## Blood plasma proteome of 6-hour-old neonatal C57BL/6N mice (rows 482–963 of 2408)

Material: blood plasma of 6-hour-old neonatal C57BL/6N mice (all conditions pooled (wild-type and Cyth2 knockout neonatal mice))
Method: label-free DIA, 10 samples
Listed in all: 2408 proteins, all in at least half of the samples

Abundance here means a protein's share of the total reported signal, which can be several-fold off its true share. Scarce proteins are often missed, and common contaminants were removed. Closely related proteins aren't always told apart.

Ppp2ca, Serine/threonine-protein phosphatase 2A catalytic subunit alpha isoform — 47 ppm
Serpinb1a, Leukocyte elastase inhibitor A — 46 ppm
Cyth1, Cytohesin-1 — 46 ppm
Ppa1, Inorganic pyrophosphatase — 46 ppm
Akr1a1, Aldo-keto reductase family 1 member A1 — 46 ppm
Pcbp1, Poly(rC)-binding protein 1 — 46 ppm
Rps8, Small ribosomal subunit protein eS8 — 46 ppm
Isoc1, Isochorismatase domain-containing protein 1 — 46 ppm
Arf2, ADP-ribosylation factor 2 — 46 ppm
Pdia6, Protein disulfide-isomerase A6 — 46 ppm
Epb42, Protein 4.2 — 45 ppm, detected in 9 of 10
Adh5, Alcohol dehydrogenase class-3 — 45 ppm
Eln, Elastin — 45 ppm
Myh8, Myosin-8 — 45 ppm
Flnc, Filamin-C — 45 ppm
Qdpr, Dihydropteridine reductase — 45 ppm
Efemp1, EGF-containing fibulin-like extracellular matrix protein 1 — 45 ppm
Apobec2, C->U-editing enzyme APOBEC-2 — 45 ppm
Prep, Prolyl endopeptidase — 45 ppm
Anxa5, Annexin A5 — 45 ppm
Marcks, Myristoylated alanine-rich C-kinase substrate — 45 ppm
Cd5l, CD5 antigen-like — 44 ppm
Cndp2, Cytosolic non-specific dipeptidase — 44 ppm
P03976, Ig kappa chain V-II region 17S29.1 — 44 ppm
Pdcd6ip, Programmed cell death 6-interacting protein — 44 ppm
Hnrnpk, Heterogeneous nuclear ribonucleoprotein K — 43 ppm
Mug1, Murinoglobulin-1 — 43 ppm
Rpl4, Large ribosomal subunit protein uL4 — 43 ppm
Arhgdib, Rho GDP-dissociation inhibitor 2 — 43 ppm
P01671, Ig kappa chain V-III region PC 7175 — 43 ppm
Ahcy, Adenosylhomocysteinase — 42 ppm
Igkv7-33, Ig kappa chain V-I region S107A — 42 ppm, detected in 9 of 10
Cdh15, Cadherin-15 — 42 ppm
Cotl1, Coactosin-like protein — 42 ppm
Rps26, Small ribosomal subunit protein eS26 — 42 ppm
Hmbs, Porphobilinogen deaminase — 42 ppm
Dpp3, Dipeptidyl peptidase 3 — 42 ppm
Vcan, Versican core protein — 41 ppm
Gsto1, Glutathione S-transferase omega-1 — 41 ppm
Cct3, T-complex protein 1 subunit gamma — 41 ppm
Lrp1, Prolow-density lipoprotein receptor-related protein 1 — 41 ppm
Ppp2r1a, Serine/threonine-protein phosphatase 2A 65 kDa regulatory subunit A alpha isoform — 41 ppm
Rps25, Small ribosomal subunit protein eS25 — 41 ppm
Aplp1, Amyloid beta precursor like protein 1 — 41 ppm
Rhoa, Transforming protein RhoA — 41 ppm
Cdh11, Cadherin-11 — 41 ppm
Ctbs, Di-N-acetylchitobiase — 41 ppm
Ppib, Peptidyl-prolyl cis-trans isomerase B — 41 ppm
Npc2, NPC intracellular cholesterol transporter 2 — 41 ppm
Rps2, Small ribosomal subunit protein uS5 — 40 ppm
Iglc2, Ig lambda-2 chain C region — 40 ppm
Hmcn1, Hemicentin-1 — 40 ppm
Rps6, Small ribosomal subunit protein eS6 — 40 ppm
Pdcd4, Programmed cell death protein 4 — 40 ppm
Oaf, Out at first protein homolog — 40 ppm
Fscn1, Fascin — 40 ppm
Tpm1, Tropomyosin alpha-1 chain — 40 ppm
Rps9, Small ribosomal subunit protein uS4 — 40 ppm
Angptl3, Angiopoietin-related protein 3 — 39 ppm
Pcsk1n, ProSAAS — 39 ppm
Fbln2, Fibulin-2 — 39 ppm
Pdgfra, Platelet-derived growth factor receptor alpha — 39 ppm
Cdh13, Cadherin-13 — 39 ppm
Acly, ATP-citrate synthase — 39 ppm
Ufm1, Ubiquitin-fold modifier 1 — 39 ppm
Cct6a, T-complex protein 1 subunit zeta — 39 ppm
Rpl7a, Large ribosomal subunit protein eL8 — 38 ppm
Man2a1, Alpha-mannosidase 2 — 38 ppm
Cct7, T-complex protein 1 subunit eta — 38 ppm
H4c1, Histone H4 — 38 ppm
Chl1, Neural cell adhesion molecule L1-like protein — 38 ppm
Rpl17, Large ribosomal subunit protein uL22 — 38 ppm
Efemp2, EGF-containing fibulin-like extracellular matrix protein 2 — 38 ppm
Rab1a, Ras-related protein Rab-1A — 38 ppm
Col9a1, Collagen alpha-1(IX) chain — 38 ppm
Pam, Peptidyl-glycine alpha-amidating monooxygenase — 38 ppm
Tnni2, Troponin I, fast skeletal muscle — 38 ppm
Ywhah, 14-3-3 protein eta — 38 ppm
Clstn1, Calsyntenin-1 — 37 ppm
P01660, Ig kappa chain V-III region PC 3741/TEPC 111 — 37 ppm
Fabp7, Fatty acid-binding protein, brain — 37 ppm
Tpm4, Tropomyosin alpha-4 chain — 37 ppm
Anxa6, Annexin A6 — 37 ppm
Ephb4, Ephrin type-B receptor 4 — 37 ppm
Cadm1, Cell adhesion molecule 1 — 37 ppm
Cops4, COP9 signalosome complex subunit 4 — 37 ppm
Pecam1, Platelet endothelial cell adhesion molecule — 37 ppm
Cct5, T-complex protein 1 subunit epsilon — 36 ppm
Gm2a, Ganglioside GM2 activator — 36 ppm
Igfbp3, Insulin-like growth factor-binding protein 3 — 36 ppm
Scg3, Secretogranin-3 — 36 ppm
Icam1, Intercellular adhesion molecule 1 — 36 ppm
Cct4, T-complex protein 1 subunit delta — 36 ppm
Ext1, Exostosin-1 — 36 ppm
Rpl38, Large ribosomal subunit protein eL38 — 36 ppm
Paics, Bifunctional phosphoribosylaminoimidazole carboxylase/phosphoribosylaminoimidazole succinocarboxamide synthetase — 35 ppm
Heph, Hephaestin — 35 ppm
Ptk7, Inactive tyrosine-protein kinase 7 — 35 ppm
Rps16, Small ribosomal subunit protein uS9 — 35 ppm
Minpp1, Multiple inositol polyphosphate phosphatase 1 — 35 ppm
Rps12, Small ribosomal subunit protein eS12 — 35 ppm
Calm4, Calmodulin-4 — 35 ppm
Tmem132c, Transmembrane protein 132C — 35 ppm
Col5a2, Collagen alpha-2(V) chain — 35 ppm
Mrc1, Macrophage mannose receptor 1 — 35 ppm
Gstm5, Glutathione S-transferase Mu 5 — 35 ppm
Ube2l3, Ubiquitin-conjugating enzyme E2 L3 — 35 ppm
Mtpn, Myotrophin — 35 ppm
Bpgm, Bisphosphoglycerate mutase — 34 ppm
Sh3bgrl3, SH3 domain-binding glutamic acid-rich-like protein 3 — 34 ppm
Rab10, Ras-related protein Rab-10 — 34 ppm
Nptn, Neuroplastin — 34 ppm
Pitpna, Phosphatidylinositol transfer protein alpha isoform — 34 ppm
Lman2, Vesicular integral-membrane protein VIP36 — 34 ppm
Rps18, Small ribosomal subunit protein uS13 — 34 ppm
Rpl22, Large ribosomal subunit protein eL22 — 34 ppm
Thop1, Thimet oligopeptidase — 34 ppm
Capza1, F-actin-capping protein subunit alpha-1 — 34 ppm
Fabp3, Fatty acid-binding protein, heart — 34 ppm
Alpl, Alkaline phosphatase, tissue-nonspecific isozyme — 34 ppm
Bche, Cholinesterase — 34 ppm
Cuta, Protein CutA — 34 ppm
Gp1ba, Platelet glycoprotein Ib alpha chain — 34 ppm
Esd, S-formylglutathione hydrolase — 33 ppm
Lgals3bp, Galectin-3-binding protein — 33 ppm
Ddt, D-dopachrome decarboxylase — 33 ppm
Anp32a, Acidic leucine-rich nuclear phosphoprotein 32 family member A — 33 ppm
Lamc1, Laminin subunit gamma-1 — 33 ppm
Sftpb, Pulmonary surfactant-associated protein B — 33 ppm
Napsa, Napsin-A — 33 ppm
Ncl, Nucleolin — 33 ppm
Ptprz1, Receptor-type tyrosine-protein phosphatase zeta — 33 ppm
Pkhd1l1, Fibrocystin-L — 33 ppm
Angpt2, Angiopoietin-2 — 33 ppm
Ostf1, Osteoclast-stimulating factor 1 — 33 ppm
H2ac4/H2ac6/H2ac7/…, Histone H2A type 1-B — 33 ppm
Loxl1, Lysyl oxidase homolog 1 — 32 ppm
Otub1, Ubiquitin thioesterase OTUB1 — 32 ppm
Dnpep, Aspartyl aminopeptidase — 32 ppm
Hyou1, Hypoxia up-regulated protein 1 — 32 ppm
Igfals, Insulin-like growth factor-binding protein complex acid labile subunit — 32 ppm
Hmgcs1, Hydroxymethylglutaryl-CoA synthase, cytoplasmic — 32 ppm
Lta4h, Leukotriene A-4 hydrolase — 32 ppm
Cstb, Cystatin-B — 32 ppm
Septin7, Septin-7 — 32 ppm
Chi3l1, Chitinase-3-like protein 1 — 32 ppm
Sirpa, Tyrosine-protein phosphatase non-receptor type substrate 1 — 32 ppm
Sez6l, Seizure 6-like protein — 32 ppm
Uchl1, Ubiquitin carboxyl-terminal hydrolase isozyme L1 — 32 ppm
Cdh6, Cadherin-6 — 31 ppm
Me1, NADP-dependent malic enzyme — 31 ppm
Pnp, Purine nucleoside phosphorylase — 31 ppm
Cct2, T-complex protein 1 subunit beta — 31 ppm
Cyrib, CYFIP-related Rac1 interactor B — 31 ppm
Psmb5, Proteasome subunit beta type-5 — 31 ppm
Tg, Thyroglobulin — 31 ppm
Nedd4, E3 ubiquitin-protein ligase NEDD4 — 31 ppm
Psat1, Phosphoserine aminotransferase — 31 ppm
Myh9, Myosin-9 — 31 ppm
Tgfbr3, Transforming growth factor beta receptor type 3 — 31 ppm
Acot1, Acyl-coenzyme A thioesterase 1 — 31 ppm
Galk1, Galactokinase — 31 ppm
Myl6, Myosin light polypeptide 6 — 30 ppm
Lipc, Hepatic triacylglycerol lipase — 30 ppm
Fbln5, Fibulin-5 — 30 ppm
Aars1, Alanine--tRNA ligase, cytoplasmic — 30 ppm
Rpl10a, Large ribosomal subunit protein uL1 — 30 ppm
Pm20d1, N-fatty-acyl-amino acid synthase/hydrolase PM20D1 — 30 ppm
Ube2k, Ubiquitin-conjugating enzyme E2 K — 30 ppm
Flna, Filamin-A — 30 ppm
Txnl1, Thioredoxin-like protein 1 — 30 ppm
C1rl/C1ra, Complement C1r subcomponent-like protein — 30 ppm
Gart, Trifunctional purine biosynthetic protein adenosine-3 — 30 ppm
Piga, Phosphatidylinositol N-acetylglucosaminyltransferase subunit A — 30 ppm
Cbr1, Carbonyl reductase [NADPH] 1 — 30 ppm
Dpysl3, Dihydropyrimidinase-related protein 3 — 30 ppm
Pglyrp1, Peptidoglycan recognition protein 1 — 30 ppm
P4ha1, Prolyl 4-hydroxylase subunit alpha-1 — 29 ppm
Nsfl1c, NSFL1 cofactor p47 — 29 ppm
Snca, Alpha-synuclein — 29 ppm
Tcp1, T-complex protein 1 subunit alpha — 29 ppm
Mertk, Tyrosine-protein kinase Mer — 29 ppm
Csf1, Macrophage colony-stimulating factor 1 — 29 ppm
Rpl13, Large ribosomal subunit protein eL13 — 29 ppm
Set, Protein SET — 29 ppm
Arl3, ADP-ribosylation factor-like protein 3 — 29 ppm
Eif5, Eukaryotic translation initiation factor 5 — 29 ppm
Mb, Myoglobin — 29 ppm
Banf1, Barrier-to-autointegration factor — 29 ppm
Pafah1b2, Platelet-activating factor acetylhydrolase IB subunit alpha2 — 29 ppm
Actr2, Actin-related protein 2 — 28 ppm
Capza2, F-actin-capping protein subunit alpha-2 — 28 ppm
Rpl12, Large ribosomal subunit protein uL11 — 28 ppm
Creg1, Protein CREG1 — 28 ppm
Cela2a, Chymotrypsin-like elastase family member 2A — 28 ppm
Mdh2, Malate dehydrogenase, mitochondrial — 28 ppm
Tpm2, Tropomyosin beta chain — 28 ppm
Glod4, Glyoxalase domain-containing protein 4 — 28 ppm
Cand1, Cullin-associated NEDD8-dissociated protein 1 — 28 ppm
Btnl10, Butyrophilin-like protein 10 — 28 ppm
Anpep, Aminopeptidase N — 28 ppm
Ctrb1, Chymotrypsinogen B — 28 ppm
Pabpc1, Polyadenylate-binding protein 1 — 28 ppm
Rbbp7, Histone-binding protein RBBP7 — 28 ppm
Fbn1, Fibrillin-1 — 28 ppm
Taldo1, Transaldolase — 28 ppm
Hmgb1, High mobility group protein B1 — 27 ppm
Gh1, Somatotropin — 27 ppm
Col10a1, Collagen alpha-1(X) chain — 27 ppm
Gstm1, Glutathione S-transferase Mu 1 — 27 ppm
Syncrip, Heterogeneous nuclear ribonucleoprotein Q — 27 ppm
Itga2, Integrin alpha-2 — 27 ppm
Arhgap1, Rho GTPase-activating protein 1 — 27 ppm
Rps15a, Small ribosomal subunit protein uS8 — 27 ppm
Rps23, Small ribosomal subunit protein uS12 — 27 ppm
Skp1, S-phase kinase-associated protein 1 — 27 ppm
Ahsa1, Activator of 90 kDa heat shock protein ATPase homolog 1 — 27 ppm
Ppid, Peptidyl-prolyl cis-trans isomerase D — 27 ppm
Bpifa2, BPI fold-containing family A member 2 — 27 ppm, detected in 9 of 10
Usp14, Ubiquitin carboxyl-terminal hydrolase 14 — 27 ppm
Prkar1a, cAMP-dependent protein kinase type I-alpha regulatory subunit — 27 ppm
Col6a2, Collagen alpha-2(VI) chain — 27 ppm
Rpl15, Large ribosomal subunit protein eL15 — 27 ppm
Psmb3, Proteasome subunit beta type-3 — 27 ppm
Aspn, Asporin — 27 ppm
Qars1, Glutamine--tRNA ligase — 27 ppm
Stmn1, Stathmin — 27 ppm
Ola1, Obg-like ATPase 1 — 27 ppm
Col16a1, Collagen alpha-1(XVI) chain — 27 ppm
Rps4x, Small ribosomal subunit protein eS4 — 27 ppm
Rps14, Small ribosomal subunit protein uS11 — 27 ppm
Urod, Uroporphyrinogen decarboxylase — 27 ppm
Arpc3, Actin-related protein 2/3 complex subunit 3 — 27 ppm
Map4, Microtubule-associated protein 4 — 27 ppm
Nap1l4, Nucleosome assembly protein 1-like 4 — 27 ppm
Arpc2, Actin-related protein 2/3 complex subunit 2 — 26 ppm
Mstn, Growth/differentiation factor 8 — 26 ppm
Cspg4, Chondroitin sulfate proteoglycan 4 — 26 ppm
Rpl31, Large ribosomal subunit protein eL31 — 26 ppm
Actr3, Actin-related protein 3 — 26 ppm
Mup2, Major urinary protein 2 — 26 ppm
Nicol1, NELL2-interacting cell ontogeny regulator 1 — 26 ppm
Arpc1b, Actin-related protein 2/3 complex subunit 1B — 26 ppm
Ptprf, Receptor-type tyrosine-protein phosphatase F — 26 ppm
P01629, Ig kappa chain V-II region 2S1.3 — 26 ppm
Ren1, Renin-1 — 26 ppm
Psme1, Proteasome activator complex subunit 1 — 26 ppm
Chga, Chromogranin-A — 26 ppm
Ubxn1, UBX domain-containing protein 1 — 25 ppm
Nutf2, Nuclear transport factor 2 — 25 ppm
Vat1, Synaptic vesicle membrane protein VAT-1 homolog — 25 ppm
Rab7a, Ras-related protein Rab-7a — 25 ppm
Phgdh, D-3-phosphoglycerate dehydrogenase — 25 ppm
Map2k1, Dual specificity mitogen-activated protein kinase kinase 1 — 25 ppm
Actn4, Alpha-actinin-4 — 25 ppm
Capzb, F-actin-capping protein subunit beta — 25 ppm
Pygb, Glycogen phosphorylase, brain form — 25 ppm
Itm2b, Integral membrane protein 2B — 25 ppm
Adsl, Adenylosuccinate lyase — 25 ppm
Pa2g4, Proliferation-associated protein 2G4 — 25 ppm
Psmd12, 26S proteasome non-ATPase regulatory subunit 12 — 25 ppm
Galnt5, Polypeptide N-acetylgalactosaminyltransferase 5 — 24 ppm
Dars1, Aspartate--tRNA ligase, cytoplasmic — 24 ppm
Igdcc4, Immunoglobulin superfamily DCC subclass member 4 — 24 ppm
Gars1, Glycine--tRNA ligase — 24 ppm
Ccdc80, Coiled-coil domain-containing protein 80 — 24 ppm
Psmb7, Proteasome subunit beta type-7 — 24 ppm
Pfn2, Profilin-2 — 24 ppm
Map2k2, Dual specificity mitogen-activated protein kinase kinase 2 — 24 ppm
Itgb1, Integrin beta-1 — 24 ppm
H1-4, Histone H1.4 — 24 ppm
Septin2, Septin-2 — 24 ppm
Akap12, A-kinase anchor protein 12 — 24 ppm
Hnrnpu, Heterogeneous nuclear ribonucleoprotein U — 24 ppm
Oit3, Oncoprotein-induced transcript 3 protein — 24 ppm
Uchl3, Ubiquitin carboxyl-terminal hydrolase isozyme L3 — 24 ppm
Cd109, CD109 antigen — 24 ppm
G6pdx, Glucose-6-phosphate 1-dehydrogenase X — 24 ppm
Lipa, Lysosomal acid lipase/cholesteryl ester hydrolase — 24 ppm
Rab11b, Ras-related protein Rab-11B — 24 ppm
Fkbp4, Peptidyl-prolyl cis-trans isomerase FKBP4 — 24 ppm
Rbp1, Retinol-binding protein 1 — 24 ppm
Acot7, Cytosolic acyl coenzyme A thioester hydrolase — 24 ppm
Serpina11, Serpin A11 — 24 ppm
Psmc3, 26S proteasome regulatory subunit 6A — 24 ppm
Npepps, Puromycin-sensitive aminopeptidase — 23 ppm
Ehd1, EH domain-containing protein 1 — 23 ppm
Rps20, Small ribosomal subunit protein uS10 — 23 ppm
Eif2s2, Eukaryotic translation initiation factor 2 subunit 2 — 23 ppm
Pgp, Glycerol-3-phosphate phosphatase — 23 ppm
Mmrn2, Multimerin-2 — 23 ppm
Rdx, Radixin — 23 ppm
Rpl11, Large ribosomal subunit protein uL5 — 23 ppm
Gss, Glutathione synthetase — 23 ppm
Txnrd1, Thioredoxin reductase 1, cytoplasmic — 23 ppm
Ctla2a, Protein CTLA-2-alpha — 23 ppm
Psmd11, 26S proteasome non-ATPase regulatory subunit 11 — 23 ppm
Fasn, Fatty acid synthase — 23 ppm
Xpnpep1, Xaa-Pro aminopeptidase 1 — 23 ppm
Lepr, Leptin receptor — 23 ppm
RO60, RNA-binding protein Ro60 — 23 ppm
Lap3, Cytosol aminopeptidase — 23 ppm
Colec12, Collectin-12 — 23 ppm
Erp44, Endoplasmic reticulum resident protein 44 — 23 ppm
Gp5, Platelet glycoprotein V — 23 ppm
Lama2, Laminin subunit alpha-2 — 22 ppm
Acaa2, 3-ketoacyl-CoA thiolase, mitochondrial — 22 ppm
Ptma, Prothymosin alpha — 22 ppm
Sord, Sorbitol dehydrogenase — 22 ppm
Gmpr, GMP reductase 1 — 22 ppm
Col14a1, Collagen alpha-1(XIV) chain — 22 ppm
Rpl19, Large ribosomal subunit protein eL19 — 22 ppm
Epha4, Ephrin type-A receptor 4 — 22 ppm
Ext2, Exostosin-2 — 22 ppm
Ctsa, Lysosomal protective protein — 22 ppm
Treml1, Trem-like transcript 1 protein — 22 ppm
Spon2, Spondin-2 — 22 ppm
Gnb2, Guanine nucleotide-binding protein G(I)/G(S)/G(T) subunit beta-2 — 22 ppm
Cdc42, Cell division control protein 42 homolog — 22 ppm
Dynll1, Dynein light chain 1, cytoplasmic — 22 ppm
Psmc1, 26S proteasome regulatory subunit 4 — 22 ppm
Rad23b, UV excision repair protein RAD23 homolog B — 22 ppm
Aco1, Cytoplasmic aconitate hydratase — 22 ppm
Fgl2, Fibroleukin — 22 ppm
Adk, Adenosine kinase — 22 ppm
Psmd2, 26S proteasome non-ATPase regulatory subunit 2 — 21 ppm
Mrc2, C-type mannose receptor 2 — 21 ppm
Rps13, Small ribosomal subunit protein uS15 — 21 ppm
Rps24, Small ribosomal subunit protein eS24 — 21 ppm
Ganab, Neutral alpha-glucosidase AB — 21 ppm
Pcbp2, Poly(rC)-binding protein 2 — 21 ppm
Ppp1ca/Ppp1cb/Ppp1cc, Serine/threonine-protein phosphatase PP1-alpha catalytic subunit — 21 ppm
Pea15, Astrocytic phosphoprotein PEA-15 — 21 ppm
Tnnt3, Troponin T, fast skeletal muscle — 21 ppm
H3-5/H3c1/H3c2/…, Histone H3.3C — 21 ppm, detected in 9 of 10
App, Amyloid-beta precursor protein — 21 ppm
Naca, Nascent polypeptide-associated complex subunit alpha, muscle-specific form — 21 ppm
Scgb3a2, Secretoglobin family 3A member 2 — 21 ppm
Rpl34, Large ribosomal subunit protein eL34 — 21 ppm
Kctd12, BTB/POZ domain-containing protein KCTD12 — 21 ppm
Lpl, Lipoprotein lipase — 21 ppm
Ube2i, SUMO-conjugating enzyme UBC9 — 21 ppm
Nt5c2, Cytosolic purine 5'-nucleotidase — 21 ppm
Fdps, Farnesyl pyrophosphate synthase — 21 ppm
Alcam, CD166 antigen — 21 ppm
Hnrnpa1, Heterogeneous nuclear ribonucleoprotein A1 — 21 ppm
Prcp, Lysosomal Pro-X carboxypeptidase — 21 ppm
Fh, Fumarate hydratase, mitochondrial — 21 ppm
Hsph1, Heat shock protein 105 kDa — 21 ppm
Sfn, 14-3-3 protein sigma — 21 ppm
Hnrnpa2b1, Heterogeneous nuclear ribonucleoproteins A2/B1 — 21 ppm
Qsox2, Sulfhydryl oxidase 2 — 21 ppm
Ovgp1, Oviduct-specific glycoprotein — 21 ppm
Spta1, Spectrin alpha chain, erythrocytic 1 — 21 ppm, detected in 8 of 10
Dcn, Decorin — 21 ppm
Hspe1, 10 kDa heat shock protein, mitochondrial — 21 ppm
Icam2, Intercellular adhesion molecule 2 — 21 ppm
Hnrnpab, Heterogeneous nuclear ribonucleoprotein A/B — 21 ppm
Psmd7, 26S proteasome non-ATPase regulatory subunit 7 — 21 ppm
Rpl28, Large ribosomal subunit protein eL28 — 21 ppm
Aprt, Adenine phosphoribosyltransferase — 20 ppm
Sec31a, Protein transport protein Sec31A — 20 ppm
Birc6, Dual E2 ubiquitin-conjugating enzyme/E3 ubiquitin-protein ligase BIRC6 — 20 ppm
Nrp2, Neuropilin-2 — 20 ppm
Wars1, Tryptophan--tRNA ligase, cytoplasmic — 20 ppm
Tbca, Tubulin-specific chaperone A — 20 ppm
Anxa2, Annexin A2 — 20 ppm
Eif4h, Eukaryotic translation initiation factor 4H — 20 ppm
Ldlr, Low-density lipoprotein receptor — 20 ppm
Vnn3, Vascular non-inflammatory molecule 3 — 20 ppm
Ehd4, EH domain-containing protein 4 — 20 ppm
Igfbp7, Insulin-like growth factor-binding protein 7 — 20 ppm
Sars1, Serine--tRNA ligase, cytoplasmic — 20 ppm
Mxra8, Matrix remodeling-associated protein 8 — 20 ppm
Elob, Elongin-B — 20 ppm
Isg15, Ubiquitin-like protein ISG15 — 20 ppm
Cse1l, Exportin-2 — 20 ppm
Gdi1, Rab GDP dissociation inhibitor alpha — 20 ppm
Rpl14, Large ribosomal subunit protein eL14 — 20 ppm
Hars1, Histidine--tRNA ligase, cytoplasmic — 20 ppm
Pgm2, Phosphopentomutase — 20 ppm
Snx6, Sorting nexin-6 — 20 ppm
Isyna1, Inositol-3-phosphate synthase 1 — 20 ppm
Grhpr, Glyoxylate reductase/hydroxypyruvate reductase — 20 ppm
Txndc5, Thioredoxin domain-containing protein 5 — 20 ppm
Sdk1, Protein sidekick-1 — 20 ppm
Lmcd1, LIM and cysteine-rich domains protein 1 — 20 ppm
Ppp1r7, Protein phosphatase 1 regulatory subunit 7 — 20 ppm
Pafah1b1, Platelet-activating factor acetylhydrolase IB subunit beta — 20 ppm
Psmc6, 26S proteasome regulatory subunit 10B — 19 ppm
Cdv3, Protein CDV3 — 19 ppm
Capns1, Calpain small subunit 1 — 19 ppm
Fkbp10, Peptidyl-prolyl cis-trans isomerase FKBP10 — 19 ppm
Sparc, SPARC — 19 ppm
Rarres2, Retinoic acid receptor responder protein 2 — 19 ppm
Eif1/Eif1b, Eukaryotic translation initiation factor 1 — 19 ppm
Rpl21, Large ribosomal subunit protein eL21 — 19 ppm
Cops7a, COP9 signalosome complex subunit 7a — 19 ppm
Pklr, Pyruvate kinase PKLR — 19 ppm
Efhd2, EF-hand domain-containing protein D2 — 19 ppm
Vars1, Valine--tRNA ligase — 19 ppm
Adh1, Alcohol dehydrogenase 1 — 19 ppm
S100a9, Protein S100-A9 — 19 ppm
Mthfd1, C-1-tetrahydrofolate synthase, cytoplasmic — 19 ppm
Adss2, Adenylosuccinate synthetase isozyme 2 — 19 ppm
Slc2a1, Solute carrier family 2, facilitated glucose transporter member 1 — 19 ppm, detected in 7 of 10
Gclm, Glutamate--cysteine ligase regulatory subunit — 19 ppm
Mpi, Mannose-6-phosphate isomerase — 19 ppm
Clic4, Chloride intracellular channel protein 4 — 19 ppm
Clta, Clathrin light chain A — 19 ppm
Unc45b, Protein unc-45 homolog B — 19 ppm
Sri, Sorcin — 19 ppm
Rps3a, Small ribosomal subunit protein eS1 — 19 ppm
Ube2l6, Ubiquitin/ISG15-conjugating enzyme E2 L6 — 19 ppm
Aldoc, Fructose-bisphosphate aldolase C — 19 ppm
Apeh, Acylamino-acid-releasing enzyme — 19 ppm
Serpina3b, Serine protease inhibitor A3B — 18 ppm, detected in 7 of 10
Rps7, Small ribosomal subunit protein eS7 — 18 ppm
Naxe, NAD(P)H-hydrate epimerase — 18 ppm
Pafah1b3, Platelet-activating factor acetylhydrolase IB subunit alpha1 — 18 ppm
Rplp0, Large ribosomal subunit protein uL10 — 18 ppm
Ngp, Neutrophilic granule protein — 18 ppm
Q91V76, Ester hydrolase C11orf54 homolog — 18 ppm
Psme2, Proteasome activator complex subunit 2 — 18 ppm
Rcn3, Reticulocalbin-3 — 18 ppm
Rpl27, Large ribosomal subunit protein eL27 — 18 ppm
Hnrnpd, Heterogeneous nuclear ribonucleoprotein D0 — 18 ppm
Basp1, Brain acid soluble protein 1 — 18 ppm
Adss1, Adenylosuccinate synthetase isozyme 1 — 18 ppm
Nrcam, Neuronal cell adhesion molecule — 18 ppm
Arpc5, Actin-related protein 2/3 complex subunit 5 — 18 ppm
Sar1a, Small COPII coat GTPase SAR1A — 18 ppm
Hspa13, Heat shock 70 kDa protein 13 — 18 ppm
Coro1a, Coronin-1A — 18 ppm
Kars1, Lysine--tRNA ligase — 18 ppm
Rars1, Arginine--tRNA ligase, cytoplasmic — 18 ppm
Olfml2b, Olfactomedin-like protein 2B — 18 ppm
Pcna, Proliferating cell nuclear antigen — 18 ppm
Mapk1, Mitogen-activated protein kinase 1 — 18 ppm
Prmt1, Protein arginine N-methyltransferase 1 — 18 ppm
Pdgfb, Platelet-derived growth factor subunit B — 18 ppm
Timp2, Metalloproteinase inhibitor 2 — 18 ppm
Myh7, Myosin-7 — 18 ppm
Cycs, Cytochrome c, somatic — 18 ppm
Vwa5a, von Willebrand factor A domain-containing protein 5A — 18 ppm
Dmkn, Dermokine — 18 ppm
Copb1, Coatomer subunit beta — 17 ppm
Blvra, Biliverdin reductase A — 17 ppm
Impa1, Inositol monophosphatase 1 — 17 ppm
Arcn1, Coatomer subunit delta — 17 ppm
Chil3, Chitinase-like protein 3 — 17 ppm
Adamtsl4, ADAMTS-like protein 4 — 17 ppm
Rpl3, Large ribosomal subunit protein uL3 — 17 ppm
Ldb3, LIM domain-binding protein 3 — 17 ppm
Wfikkn2, WAP, Kazal, immunoglobulin, Kunitz and NTR domain-containing protein 2 — 17 ppm
Tagln3/Tagln2, Transgelin-3 — 17 ppm
Nenf, Neudesin — 17 ppm
Ptpa, Serine/threonine-protein phosphatase 2A activator — 17 ppm
Reln, Reelin — 17 ppm
Ucma, Unique cartilage matrix-associated protein — 17 ppm
Lgals7, Galectin-7 — 17 ppm
Nqo2, Ribosyldihydronicotinamide dehydrogenase [quinone] — 17 ppm
Phpt1, 14 kDa phosphohistidine phosphatase — 17 ppm
Lamp1, Lysosome-associated membrane glycoprotein 1 — 17 ppm
Plod2, Procollagen-lysine,2-oxoglutarate 5-dioxygenase 2 — 17 ppm
Pcmt1, Protein-L-isoaspartate(D-aspartate) O-methyltransferase — 17 ppm
Nudt3, Diphosphoinositol polyphosphate phosphohydrolase 1 — 17 ppm
Jpt1, Jupiter microtubule associated homolog 1 — 17 ppm
Rpl5, Large ribosomal subunit protein uL18 — 17 ppm
Map2k3, Dual specificity mitogen-activated protein kinase kinase 3 — 17 ppm
Fkbp3, Peptidyl-prolyl cis-trans isomerase FKBP3 — 17 ppm
QNG1, Queuosine 5'-phosphate N-glycosylase/hydrolase — 17 ppm
Comt, Catechol O-methyltransferase — 17 ppm
Mob1b/Mob1a, MOB kinase activator 1B — 17 ppm
Tpm3, Tropomyosin alpha-3 chain — 17 ppm
Cap1, Adenylyl cyclase-associated protein 1 — 17 ppm
Aldh1a7/Aldh1a1, Aldehyde dehydrogenase, cytosolic 1 — 17 ppm
Il6st, Interleukin-6 receptor subunit beta — 17 ppm
Capn2, Calpain-2 catalytic subunit — 17 ppm
Plpbp, Pyridoxal phosphate homeostasis protein — 17 ppm
Olfm4, Olfactomedin-4 — 17 ppm
Psmd8, 26S proteasome non-ATPase regulatory subunit 8 — 17 ppm